kasB, 3-oxoacyl-[acyl-carrier-protein] synthase 2, Mycobacterium tuberculosis [P9WQD7]

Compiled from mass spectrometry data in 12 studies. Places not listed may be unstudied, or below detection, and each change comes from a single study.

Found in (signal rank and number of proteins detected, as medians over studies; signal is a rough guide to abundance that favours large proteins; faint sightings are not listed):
- cultured cells  #96 of 2000 (11 studies, middle half 51 to 150)

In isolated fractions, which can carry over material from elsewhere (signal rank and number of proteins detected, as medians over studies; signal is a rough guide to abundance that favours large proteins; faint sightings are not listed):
- cultured cells, culture medium  #33 of 780 (1 study)

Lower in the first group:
- acid stress pH 4.5 vs pH 6.5 — culture filtrate of Mycobacterium tuberculosis clinical isolate S169 cultures — 5.3-fold (n=3)